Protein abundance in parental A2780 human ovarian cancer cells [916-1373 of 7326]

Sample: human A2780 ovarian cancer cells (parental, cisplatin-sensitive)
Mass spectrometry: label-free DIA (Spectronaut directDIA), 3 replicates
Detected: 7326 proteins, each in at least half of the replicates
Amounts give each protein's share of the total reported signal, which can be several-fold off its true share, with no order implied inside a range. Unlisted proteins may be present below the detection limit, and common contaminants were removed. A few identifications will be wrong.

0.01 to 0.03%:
symbol	description
ACACA	Acetyl-CoA carboxylase 1
ACACB	Acetyl-CoA carboxylase 2
ACIN1	Apoptotic chromatin condensation inducer in the nucleus
ACOT13	Acyl-coenzyme A thioesterase 13
ACSL3	Fatty acid CoA ligase Acsl3
ACTL6A	Actin-like protein 6A
ACTN3	Alpha-actinin-3
ACTR1A	Alpha-centractin
ACTR1B	Beta-centractin
ACTR2	Actin-related protein 2
ACYP1	Acylphosphatase-1
ADAR	Double-stranded RNA-specific adenosine deaminase
ADI1	Acireductone dioxygenase
AHCYL2	Adenosylhomocysteinase 3
AK1	Adenylate kinase isoenzyme 1
AK3	GTP:AMP phosphotransferase AK3, mitochondrial
ALDH1L2	Mitochondrial 10-formyltetrahydrofolate dehydrogenase
ALDH9A1	4-trimethylaminobutyraldehyde dehydrogenase
ALYREF	THO complex subunit 4
AP1B1	AP-1 complex subunit beta-1
AP1G1	AP-1 complex subunit gamma-1
AP2B1	AP-2 complex subunit beta
AP3B1	AP-3 complex subunit beta-1
APEH	Acylamino-acid-releasing enzyme
APOE	Apolipoprotein E
ARGLU1	Arginine and glutamate-rich protein 1
ARHGAP1	Rho GTPase-activating protein 1
ARPC1B	Actin-related protein 2/3 complex subunit 1B
ARPC2	Actin-related protein 2/3 complex subunit 2
ATOX1	Copper transport protein ATOX1
ATP5MF	ATP synthase F(0) complex subunit f, mitochondrial
ATP5PB	ATP synthase peripheral stalk subunit b, mitochondrial
ATP5PF	ATP synthase peripheral stalk subunit F6, mitochondrial
ATP6V1B2	V-type proton ATPase subunit B, brain isoform
ATXN2L	Ataxin-2-like protein
BAG2	BAG family molecular chaperone regulator 2
BCCIP	BRCA2 and CDKN1A-interacting protein
BOP1	Ribosome biogenesis protein BOP1
BPNT1	3'(2'),5'-bisphosphate nucleotidase 1
BST2	Bone marrow stromal antigen 2
BTF3	Transcription factor BTF3
BYSL	Bystin
CANX	Calnexin
CAPN1	Calpain-1 catalytic subunit
CAPNS1	Calpain small subunit 1
CARS1	Cysteine--tRNA ligase, cytoplasmic
CASP1	Caspase-1
CBX1	Chromobox protein homolog 1
CCDC124	Coiled-coil domain-containing protein 124
CCDC6	Coiled-coil domain-containing protein 6
CD2BP2	CD2 antigen cytoplasmic tail-binding protein 2
CDC5L	Cell division cycle 5-like protein
CDC73	Parafibromin
CDK11B	Cyclin-dependent kinase 11B
CDK2	Cyclin-dependent kinase 2
CELF1	CUGBP Elav-like family member 1
CHAF1A	Chromatin assembly factor 1 subunit A
CHCHD2	Coiled-coil-helix-coiled-coil-helix domain-containing protein 2
CHMP4B	Charged multivesicular body protein 4b
CIAPIN1	Anamorsin
CKAP5	Cytoskeleton-associated protein 5
CLUH	Clustered mitochondria protein homolog
CNOT1	CCR4-NOT transcription complex subunit 1
CNPY2	Protein canopy homolog 2
COA4	Cytochrome c oxidase assembly factor 4 homolog, mitochondrial
COPS2	COP9 signalosome complex subunit 2
COPS3	COP9 signalosome complex subunit 3
COPS4	COP9 signalosome complex subunit 4
COPS8	COP9 signalosome complex subunit 8
COPZ1	Coatomer subunit zeta-1
CORO1B	Coronin-1B
CORO1C	Coronin-1C
COX7A2	Cytochrome c oxidase subunit 7A2, mitochondrial
CPNE8	Copine-8
CPOX	Oxygen-dependent coproporphyrinogen-III oxidase, mitochondrial
CPSF3	Cleavage and polyadenylation specificity factor subunit 3
CPSF7	Cleavage and polyadenylation specificity factor subunit 7
CRABP1	Cellular retinoic acid-binding protein 1
CRK	Adapter molecule crk
CRKL	Crk-like protein
CSNK2A1	Casein kinase II subunit alpha
CTSB	Cathepsin B
CUL3	Cullin-3
CUL4B	Cullin-4B
CUTA	Protein CutA
CYC1	Cytochrome c1, heme protein, mitochondrial
DARS2	Aspartate--tRNA ligase, mitochondrial
DBNL	Drebrin-like protein
DCTN2	Dynactin subunit 2
DDI2	Protein DDI1 homolog 2
DDX18	ATP-dependent RNA helicase DDX18
DDX19A	ATP-dependent RNA helicase DDX19A
DDX23	Probable ATP-dependent RNA helicase DDX23
DDX27	Probable ATP-dependent RNA helicase DDX27
DDX39A	ATP-dependent RNA helicase DDX39A
DFFA	DNA fragmentation factor subunit alpha
DHPS	Deoxyhypusine synthase
DHRS4	Dehydrogenase/reductase SDR family member 4
DHX36	ATP-dependent DNA/RNA helicase DHX36
DIABLO	Diablo IAP-binding mitochondrial protein
DNAJA3	DnaJ homolog subfamily A member 3, mitochondrial
DNAJB11	DnaJ homolog subfamily B member 11
DNAJC7	DnaJ homolog subfamily C member 7
DNAJC8	DnaJ homolog subfamily C member 8
DPP3	Dipeptidyl peptidase 3
DPYSL3	Dihydropyrimidinase-related protein 3
DR1	Protein Dr1
DRAP1	Dr1-associated corepressor
DTYMK	Thymidylate kinase
EBNA1BP2	Probable rRNA-processing protein EBP2
ECI1	Enoyl-CoA delta isomerase 1, mitochondrial
ECPAS	Proteasome adapter and scaffold protein ECM29
EDC4	Enhancer of mRNA-decapping protein 4
EEF1A2	Elongation factor 1-alpha 2
EIF1AX	Eukaryotic translation initiation factor 1A, X-chromosomal
EIF2A	Eukaryotic translation initiation factor 2A
EIF2AK2	Interferon-induced, double-stranded RNA-activated protein kinase
EIF3D	Eukaryotic translation initiation factor 3 subunit D
EIF3J	Eukaryotic translation initiation factor 3 subunit J
EIF3M	Eukaryotic translation initiation factor 3 subunit M
EIF4A2	Eukaryotic initiation factor 4A-II
EIF4EBP1	Eukaryotic translation initiation factor 4E-binding protein 1
EIF4G2	Eukaryotic translation initiation factor 4 gamma 2
ENAH	Protein enabled homolog
ENSA	Alpha-endosulfine
EPOP	Elongin BC and Polycomb repressive complex 2-associated protein
ETHE1	Persulfide dioxygenase ETHE1, mitochondrial
EXOSC2	Exosome complex component RRP4
EXOSC3	Exosome complex component RRP40
EXOSC6	Exosome complex component MTR3
EXOSC9	Exosome complex component RRP45
FBXO22	F-box only protein 22
FDXR	NADPH:adrenodoxin oxidoreductase, mitochondrial
FIP1L1	Pre-mRNA 3'-end-processing factor FIP1
FKBP9	Peptidyl-prolyl cis-trans isomerase FKBP9
FOXK1	Forkhead box protein K1
FTO	Alpha-ketoglutarate-dependent dioxygenase FTO
FUBP3	Far upstream element-binding protein 3
FXR2	RNA-binding protein FXR2
GAPVD1	GTPase-activating protein and VPS9 domain-containing protein 1
GATAD2B	Transcriptional repressor p66-beta
GATD3	Glutamine amidotransferase-like class 1 domain-containing protein 3, mitochondrial
GET3	ATPase GET3
GFM1	Elongation factor G, mitochondrial
GFPT1	Glutamine--fructose-6-phosphate aminotransferase [isomerizing] 1
GFPT2	Glutamine--fructose-6-phosphate aminotransferase [isomerizing] 2
GGCT	Gamma-glutamylcyclotransferase
GLRX5	Glutaredoxin-related protein 5, mitochondrial
GMDS	GDP-mannose 4,6 dehydratase
GMFB	Glia maturation factor beta
GNE	Bifunctional UDP-N-acetylglucosamine 2-epimerase/N-acetylmannosamine kinase
GNL3	Guanine nucleotide-binding protein-like 3
GNPDA1	Glucosamine-6-phosphate deaminase 1
GPHN	Gephyrin
GPS1	COP9 signalosome complex subunit 1
GRB2	Growth factor receptor-bound protein 2
GRHPR	Glyoxylate reductase/hydroxypyruvate reductase
GRSF1	G-rich sequence factor 1
GRWD1	Glutamate-rich WD repeat-containing protein 1
GSS	Glutathione synthetase
GSTK1	Glutathione S-transferase kappa 1
GTPBP4	GTP-binding protein 4
H1-3	Histone H1.3
HDAC1	Histone deacetylase 1
HEXB	Beta-hexosaminidase subunit beta
HK1	Hexokinase-1
HNRNPH2	Heterogeneous nuclear ribonucleoprotein H2
HNRNPUL1	Heterogeneous nuclear ribonucleoprotein U-like protein 1
HSD17B4	Peroxisomal multifunctional enzyme type 2
HSPA14	Heat shock 70 kDa protein 14
HSPA4L	Heat shock 70 kDa protein 4L
HYPK	Huntingtin-interacting protein K
IARS2	Isoleucine--tRNA ligase, mitochondrial
IDH3A	Isocitrate dehydrogenase [NAD] subunit alpha, mitochondrial
IDI1	Isopentenyl-diphosphate Delta-isomerase 1
IFIT1	Antiviral innate immune response effector IFIT1
IK	Protein Red
ILKAP	Integrin-linked kinase-associated serine/threonine phosphatase 2C
IMMT	MICOS complex subunit MIC60
IMPA1	Inositol monophosphatase 1
INPP5F	Phosphatidylinositide phosphatase SAC2
IRGQ	Immunity-related GTPase family Q protein
ITPA	Inosine triphosphate pyrophosphatase
KATNAL2	Katanin p60 ATPase-containing subunit A-like 2
KDM1A	Lysine-specific histone demethylase 1A
KIF15	Kinesin-like protein KIF15
KLC1	Kinesin light chain 1
KPNA3	Importin subunit alpha-4
KPNA4	Importin subunit alpha-3
LAMP1	Lysosome-associated membrane glycoprotein 1
LARP1	La-related protein 1
LASP1	LIM and SH3 domain protein 1
LCP1	Plastin-2
LIN7C	Protein lin-7 homolog C
LIPA	Lysosomal acid lipase/cholesteryl ester hydrolase
LMAN2	Vesicular integral-membrane protein VIP36
LMNA	Prelamin-A/C
LRRC40	Leucine-rich repeat-containing protein 40
LRRC47	Leucine-rich repeat-containing protein 47
LRRC59	Leucine-rich repeat-containing protein 59
LSM1	U6 snRNA-associated Sm-like protein LSm1
LSM4	U6 snRNA-associated Sm-like protein LSm4
LSM6	U6 snRNA-associated Sm-like protein LSm6
LSM7	U6 snRNA-associated Sm-like protein LSm7
LTA4H	Leukotriene A-4 hydrolase
LUC7L	Putative RNA-binding protein Luc7-like 1
LUC7L3	Luc7-like protein 3
MACROH2A2	Core histone macro-H2A.2
MADD	MAP kinase-activating death domain protein
MAP1LC3A	Microtubule-associated protein 1 light chain 3 alpha
MAP2K1	Dual specificity mitogen-activated protein kinase kinase 1
MAP4	Microtubule-associated protein 4
MAPK1	Mitogen-activated protein kinase 1
MCCC2	Methylcrotonoyl-CoA carboxylase beta chain, mitochondrial
MESD	LRP chaperone MESD
METAP1	Methionine aminopeptidase 1
MIX23	Protein MIX23
MOB1B	MOB kinase activator 1B
MRI1	Methylthioribose-1-phosphate isomerase
MRPL11	Large ribosomal subunit protein uL11m
MRPL12	Large ribosomal subunit protein bL12m
MRPL13	Large ribosomal subunit protein uL13m
MRPL19	Large ribosomal subunit protein bL19m
MRPL47	Large ribosomal subunit protein uL29m
MRPL49	Large ribosomal subunit protein mL49
MRPS16	Small ribosomal subunit protein bS16m
MRPS2	Small ribosomal subunit protein uS2m
MRPS23	Small ribosomal subunit protein mS23
MRPS27	Small ribosomal subunit protein mS27
MRPS28	Small ribosomal subunit protein bS1m
MRPS34	Small ribosomal subunit protein mS34
MRPS6	Small ribosomal subunit protein bS6m
MSH2	DNA mismatch repair protein Msh2
MSN	Moesin
MTAP	S-methyl-5'-thioadenosine phosphorylase
MTHFD1L	Monofunctional C1-tetrahydrofolate synthase, mitochondrial
MTHFD2	Bifunctional methylenetetrahydrofolate dehydrogenase/cyclohydrolase, mitochondrial
MYBBP1A	Myb-binding protein 1A
NAA50	N-alpha-acetyltransferase 50
NAE1	NEDD8-activating enzyme E1 regulatory subunit
NAPA	Alpha-soluble NSF attachment protein
NAT10	RNA cytidine acetyltransferase
NCAPD2	Condensin complex subunit 1
NCBP1	Nuclear cap-binding protein subunit 1
NDUFA13	NADH dehydrogenase [ubiquinone] 1 alpha subcomplex subunit 13
NDUFA2	NADH dehydrogenase [ubiquinone] 1 alpha subcomplex subunit 2
NDUFA4	Cytochrome c oxidase subunit NDUFA4
NDUFA5	NADH dehydrogenase [ubiquinone] 1 alpha subcomplex subunit 5
NDUFA6	NADH dehydrogenase [ubiquinone] 1 alpha subcomplex subunit 6
NDUFA8	NADH dehydrogenase [ubiquinone] 1 alpha subcomplex subunit 8
NDUFAF2	NADH dehydrogenase [ubiquinone] 1 alpha subcomplex assembly factor 2
NDUFB9	NADH dehydrogenase [ubiquinone] 1 beta subcomplex subunit 9
NDUFS7	NADH dehydrogenase [ubiquinone] iron-sulfur protein 7, mitochondrial
NDUFS8	NADH dehydrogenase [ubiquinone] iron-sulfur protein 8, mitochondrial
NDUFV1	NADH dehydrogenase [ubiquinone] flavoprotein 1, mitochondrial
NDUFV2	NADH dehydrogenase [ubiquinone] flavoprotein 2, mitochondrial
NFYC	Nuclear transcription factor Y subunit gamma
NHERF1	Na(+)/H(+) exchange regulatory cofactor NHE-RF1
NIPSNAP1	Protein NipSnap homolog 1
NMT1	Glycylpeptide N-tetradecanoyltransferase 1
NOMO2	BOS complex subunit NOMO2
NOP2	28S rRNA (cytosine(4447)-C(5))-methyltransferase
NPC2	NPC intracellular cholesterol transporter 2
NPM3	Nucleoplasmin-3
NSUN2	RNA cytosine C(5)-methyltransferase NSUN2
NT5C2	Cytosolic purine 5'-nucleotidase
NUCKS1	Nuclear ubiquitous casein and cyclin-dependent kinase substrate 1
NUDCD1	NudC domain-containing protein 1
NUDT11	Diphosphoinositol polyphosphate phosphohydrolase 3-beta
NUMA1	Nuclear mitotic apparatus protein 1
NUP133	Nuclear pore complex protein Nup133
NUP155	Nuclear pore complex protein Nup155
NUP214	Nuclear pore complex protein Nup214
NUP37	Nucleoporin Nup37
NXN	Nucleoredoxin
OGA	Protein O-GlcNAcase
OTUB1	Ubiquitin thioesterase OTUB1
P3H1	Prolyl 3-hydroxylase 1
P4HA1	Prolyl 4-hydroxylase subunit alpha-1
PAIP1	Polyadenylate-binding protein-interacting protein 1
PAK2	Serine/threonine-protein kinase PAK 2
PAM16	Mitochondrial import inner membrane translocase subunit TIM16
PANK4	4'-phosphopantetheine phosphatase
PAPSS1	Bifunctional 3'-phosphoadenosine 5'-phosphosulfate synthase 1
PBDC1	Protein PBDC1
PCBP3	Poly(rC)-binding protein 3
PDAP1	28 kDa heat- and acid-stable phosphoprotein
PDLIM7	PDZ and LIM domain protein 7
PFDN1	Prefoldin subunit 1
PFKL	ATP-dependent 6-phosphofructokinase, liver type
PGAM5	Serine/threonine-protein phosphatase PGAM5, mitochondrial
PHF5A	PHD finger-like domain-containing protein 5A
PI15	Peptidase inhibitor 15
PLAA	Phospholipase A-2-activating protein
PLIN2	Perilipin-2
PLIN3	Perilipin-3
PMPCA	Mitochondrial-processing peptidase subunit alpha
PMPCB	Mitochondrial-processing peptidase subunit beta
PMVK	Phosphomevalonate kinase
PNN	Pinin
PNPT1	Polyribonucleotide nucleotidyltransferase 1, mitochondrial
POFUT1	GDP-fucose protein O-fucosyltransferase 1
POLR1C	DNA-directed RNA polymerases I and III subunit RPAC1
POLR2C	DNA-directed RNA polymerase II subunit RPB3
POLR2E	DNA-directed RNA polymerases I, II, and III subunit RPABC1
POLR2F	DNA-directed RNA polymerases I, II, and III subunit RPABC2
POLR3A	DNA-directed RNA polymerase III subunit RPC1
POTEI	POTE ankyrin domain family member I
PPID	Peptidyl-prolyl cis-trans isomerase D
PPIF	Peptidyl-prolyl cis-trans isomerase F, mitochondrial
PPIG	Peptidyl-prolyl cis-trans isomerase G
PPM1G	Protein phosphatase 1G
PPP1CA	Serine/threonine-protein phosphatase PP1-alpha catalytic subunit
PPP1CB	Serine/threonine-protein phosphatase PP1-beta catalytic subunit
PPP1R7	Protein phosphatase 1 regulatory subunit 7
PPP2CA	Serine/threonine-protein phosphatase 2A catalytic subunit alpha isoform
PPP5C	Serine/threonine-protein phosphatase 5
PRDX4	Peroxiredoxin-4
PRKAR2A	cAMP-dependent protein kinase type II-alpha regulatory subunit
PRPF31	U4/U6 small nuclear ribonucleoprotein Prp31
PRPF40A	Pre-mRNA-processing factor 40 homolog A
PRPSAP2	Phosphoribosyl pyrophosphate synthase-associated protein 2
PSIP1	PC4 and SFRS1-interacting protein
PSMD14	26S proteasome non-ATPase regulatory subunit 14
PSMD3	26S proteasome non-ATPase regulatory subunit 3
PSMG1	Proteasome assembly chaperone 1
PTGR1	Prostaglandin reductase 1
PYCR2	Pyrroline-5-carboxylate reductase 2
RAB10	Ras-related protein Rab-10
RAB1B	Ras-related protein Rab-1B
RAB2A	Ras-related protein Rab-2A
RAB3GAP2	Rab3 GTPase-activating protein non-catalytic subunit
RAB6A	Ras-related protein Rab-6A
RALY	RNA-binding protein Raly
RANBP3	Ran-binding protein 3
RANGAP1	Ran GTPase-activating protein 1
RAP1GDS1	Rap1 GTPase-GDP dissociation stimulator 1
RAVER1	Ribonucleoprotein PTB-binding 1
RBBP5	Retinoblastoma-binding protein 5
RBM10	RNA-binding protein 10
RBM12	RNA-binding protein 12
RBM17	Splicing factor 45
RBM4	RNA-binding protein 4
RBM8A	RNA-binding protein 8A
RBX1	E3 ubiquitin-protein ligase RBX1
RECQL	ATP-dependent DNA helicase Q1
RFC4	Replication factor C subunit 4
RFC5	Replication factor C subunit 5
RHOA	Transforming protein RhoA
RIDA	2-iminobutanoate/2-iminopropanoate deaminase
RNF2	E3 ubiquitin-protein ligase RING2
RO60	RNA-binding protein RO60
RPA2	Replication protein A 32 kDa subunit
RPAP3	RNA polymerase II-associated protein 3
RPL37	Large ribosomal subunit protein eL37
RRM2	Ribonucleoside-diphosphate reductase subunit M2
RTCB	RNA-splicing ligase RtcB homolog
RTF1	RNA polymerase-associated protein RTF1 homolog
RTN4	Reticulon-4
RTRAF	RNA transcription, translation and transport factor protein
SAP30BP	SAP30-binding protein
SAR1A	Small COPII coat GTPase SAR1A
SART3	Spliceosome associated factor 3, U4/U6 recycling protein
SCAF4	SR-related and CTD-associated factor 4
SCRN1	Secernin-1
SDHA	Succinate dehydrogenase [ubiquinone] flavoprotein subunit, mitochondrial
SEPHS1	Selenide, water dikinase 1
SEPTIN11	Septin-11
SEPTIN7	Septin-7
SH3BGRL	Adapter SH3BGRL
SH3BGRL3	SH3 domain-binding glutamic acid-rich-like protein 3
SLC25A11	Mitochondrial 2-oxoglutarate/malate carrier protein
SLC25A22	Mitochondrial glutamate carrier 1
SLC25A6	ADP/ATP translocase 3
SLC7A5	Large neutral amino acids transporter small subunit 1
SMARCA5	SWI/SNF-related matrix-associated actin-dependent regulator of chromatin subfamily A member 5
SMC1A	Structural maintenance of chromosomes protein 1A
SMC4	Structural maintenance of chromosomes protein 4
SMN1	Survival motor neuron protein
SMU1	WD40 repeat-containing protein SMU1
SNRPC	U1 small nuclear ribonucleoprotein C
SNW1	SNW domain-containing protein 1
SNX12	Sorting nexin-12
SNX2	Sorting nexin-2
SNX27	Sorting nexin-27
SON	Protein SON
SPR	Sepiapterin reductase
SPTBN1	Spectrin beta chain, non-erythrocytic 1
SRI	Sorcin
SRP68	Signal recognition particle subunit SRP68
SRSF10	Serine/arginine-rich splicing factor 10
SRSF4	Serine/arginine-rich splicing factor 4
STAG2	Cohesin subunit SA-2
STK39	STE20/SPS1-related proline-alanine-rich protein kinase
STK4	Serine/threonine-protein kinase 4
SUCLA2	Succinate--CoA ligase [ADP-forming] subunit beta, mitochondrial
SURF4	Surfeit locus protein 4
TAF15	TATA-binding protein-associated factor 2N
TARS3	Threonine--tRNA ligase 2, cytoplasmic
TBCD	Tubulin-specific chaperone D
TCOF1	Treacle protein
TIGAR	Fructose-2,6-bisphosphatase TIGAR
TIMM44	Mitochondrial import inner membrane translocase subunit TIM44
TM9SF4	Transmembrane 9 superfamily member 4
TMED10	Transmembrane emp24 domain-containing protein 10
TMPO	Lamina-associated polypeptide 2, isoform alpha
TMSB15A/TMSB15B	Thymosin beta-15A
TOMM34	Mitochondrial import receptor subunit TOM34
TOMM40	Mitochondrial import receptor subunit TOM40 homolog
TOP2A	DNA topoisomerase 2-alpha
TP53BP1	TP53-binding protein 1
TRA2A	Transformer-2 protein homolog alpha
TRIM24	Transcription intermediary factor 1-alpha
TRIP10	Cdc42-interacting protein 4
TRIP13	Pachytene checkpoint protein 2 homolog
TSN	Translin
TUBB4A	Tubulin beta-4A chain
UBA3	NEDD8-activating enzyme E1 catalytic subunit
UBE2E1	Ubiquitin-conjugating enzyme E2 E1
UBE2E3	Ubiquitin-conjugating enzyme E2 E3
UBE2I	SUMO-conjugating enzyme UBC9
UBE2L6	Ubiquitin/ISG15-conjugating enzyme E2 L6
UBE2Z	Ubiquitin-conjugating enzyme E2 Z
UBFD1	Ubiquitin domain-containing protein UBFD1
UBL5	Ubiquitin-like protein 5
UBQLN1	Ubiquilin-1
UBQLN4	Ubiquilin-4
UBR4	E3 ubiquitin-protein ligase UBR4
UCHL5	Ubiquitin carboxyl-terminal hydrolase isozyme L5
UCK2	Uridine-cytidine kinase 2
UFC1	Ubiquitin-fold modifier-conjugating enzyme 1
UGGT1	UDP-glucose:glycoprotein glucosyltransferase 1
UHRF2	E3 ubiquitin-protein ligase UHRF2
UPF1	Regulator of nonsense transcripts 1
UQCRH	Cytochrome b-c1 complex subunit 6, mitochondrial
UROD	Uroporphyrinogen decarboxylase
USP10	Ubiquitin carboxyl-terminal hydrolase 10
VARS1	Valine--tRNA ligase
VASP	Vasodilator-stimulated phosphoprotein
VPS25	Vacuolar protein-sorting-associated protein 25
VPS26A	Vacuolar protein sorting-associated protein 26A
VPS4A	Vacuolar protein sorting-associated protein 4A
VPS4B	Vacuolar protein sorting-associated protein 4B
WDR18	WD repeat-containing protein 18
WDR44	WD repeat-containing protein 44
WDR7	WD repeat-containing protein 7
XPNPEP1	Xaa-Pro aminopeptidase 1
XPOT	Exportin-T
XRN2	5'-3' exoribonuclease 2
YBX3	Y-box-binding protein 3
YTHDF2	YTH domain-containing family protein 2
YTHDF3	YTH domain-containing family protein 3
ZC3HAV1	Zinc finger CCCH-type antiviral protein 1
ZCCHC8	Zinc finger CCHC domain-containing protein 8
ZNF207	BUB3-interacting and GLEBS motif-containing protein ZNF207
ZNF277	Zinc finger protein 277
ZNF428	Zinc finger protein 428
ZRANB2	Zinc finger Ran-binding domain-containing protein 2